## PF2053, Uncharacterized HTH-type transcriptional regulator PF2053, Pyrococcus furiosus

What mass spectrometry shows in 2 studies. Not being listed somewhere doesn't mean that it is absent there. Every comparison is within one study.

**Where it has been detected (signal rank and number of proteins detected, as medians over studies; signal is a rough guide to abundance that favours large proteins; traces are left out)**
• cultured cells	#350 of 780 (2 studies, 320 to 380)

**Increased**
• Pyrococcus furiosus DSM 3638 cells | severe heat shock (1 h) vs control | 1.5x (n=2)
• Pyrococcus furiosus DSM 3638 cells | severe heat shock (2 h) vs control | 2x (n=2)
• Pyrococcus furiosus DSM 3638 cells | severe heat shock (3 h) vs control | 1.9x (n=2)